# YWHAB Tyrosine 3-monooxygenase/tryptophan 5-monooxygenase activation protein beta in Chlorocebus sabaeus [A0A0D9RP06]

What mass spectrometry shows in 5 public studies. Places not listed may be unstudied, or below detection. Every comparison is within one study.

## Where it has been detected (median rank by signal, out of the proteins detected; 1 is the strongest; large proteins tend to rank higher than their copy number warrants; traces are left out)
* COS-7 cells — rank 180 of 7900 (1 study)
* Vero E6 cells — rank 310 of 5100 (2 studies, 37 to 590)
* Vero E6 cells (Chlorocebus sabaeus with Severe acute respiratory syndrome coronavirus 2) — rank 380 of 4300 (4 studies, 23 to 540)